Title: Conditioned-medium proteins of human DLD1 colorectal cancer cells: TXNIP knockout versus non-targeting control

TXNIP (thioredoxin-interacting protein) binds and inhibits thioredoxin and restrains glucose uptake. Its expression is driven by the glucose-sensing transcription factor MondoA, and the study proposes that it represses secretion of the immunomodulatory cytokine GDF15. The knockout was made by CRISPR in DLD1 colorectal cancer cells by pooling several knockout clones, and the control carries a non-targeting guide. Serum-free conditioned medium was collected from both after 48 hours.

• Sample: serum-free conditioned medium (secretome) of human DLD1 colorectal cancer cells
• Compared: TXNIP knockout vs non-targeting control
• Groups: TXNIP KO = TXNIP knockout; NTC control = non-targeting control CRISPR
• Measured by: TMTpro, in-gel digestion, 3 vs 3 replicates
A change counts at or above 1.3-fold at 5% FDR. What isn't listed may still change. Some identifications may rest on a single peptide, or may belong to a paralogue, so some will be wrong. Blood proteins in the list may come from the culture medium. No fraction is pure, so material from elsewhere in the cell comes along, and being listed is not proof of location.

Of 566 proteins compared, 39 were higher and 10 lower in “TXNIP KO” than in “NTC control”.

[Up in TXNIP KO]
• LGMN; 2.2×, 3/3 agree
• MUC5AC; 2×, 3/3 agree
• SEMA3F; 2×, 3/3 agree
• GOLM1; 1.9×, 3/3 agree
• CTSD; 1.9×, 3/3 agree
• CTSL; 1.9×, 3/3 agree
• PPIC; 1.9×, 3/3 agree
• VGF; 1.9×, 3/3 agree
• LCN2; 1.8×, 3/3 agree
• NUCB1; 1.7×, 3/3 agree
• LGALS3BP; 1.7×, 3/3 agree
• DNAJB11; 1.7×, 3/3 agree
• PPIB; 1.7×, 3/3 agree
• PSAP; 1.7×, 3/3 agree
• ADAM9; 1.7×, 3/3 agree
• GM2A; 1.6×, 3/3 agree
• ICAM1; 1.6×, 3/3 agree
• PLOD3; 1.5×, 3/3 agree
• CLU; 1.5×, 3/3 agree
• TIMP1; 1.5×, 3/3 agree
• PCDH1; 1.5×, 3/3 agree
• ADGRG6; 1.4×, 3/3 agree
• LRG1; 1.4×, 3/3 agree
• SERPINI1; 1.4×, 3/3 agree
• ECM1; 1.4×, 3/3 agree
• SDF4; 1.4×, 3/3 agree
• GGH; 1.4×, 3/3 agree
• KLK6; 1.4×, 3/3 agree
• BTD; 1.4×, 3/3 agree
• GANAB; 1.4×, 3/3 agree
• ATP6AP2; 1.4×, 3/3 agree
• MGAT5; 1.4×, 3/3 agree
• B3GNT2; 1.4×, 3/3 agree
• PLOD1; 1.4×, 3/3 agree
• B4GALT1; 1.4×, 3/3 agree
• CDH1; 1.3×, 3/3 agree
• CALR; 1.3×, 3/3 agree
• CANT1; 1.3×, 3/3 agree
• PPT1; 1.3×, 3/3 agree

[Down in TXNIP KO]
• HNRNPA2B1; 2.2×, 3/3 agree
• TGFB2; 1.9×, 3/3 agree
• SDC4; 1.6×, 3/3 agree
• SDC1; 1.6×, 3/3 agree
• NAP1L1; 1.4×, 3/3 agree
• ATIC; 1.4×, 3/3 agree
• FUS; 1.4×, 3/3 agree
• PAICS; 1.4×, 3/3 agree
• SRSF1; 1.4×, 3/3 agree
• TUBB; 1.3×, 3/3 agree

Many of the increases are lysosomal hydrolases and their helpers, such as legumain, cathepsins D and L, prosaposin, GM2A and PPT1. Endoplasmic-reticulum folding factors (PPIB, PPIC, DNAJB11) also rise. Several of the decreases are nuclear RNA-binding proteins (HNRNPA2B1, FUS, SRSF1), which in conditioned medium usually come from lysed cells, so they may reflect differences in cell death rather than secretion.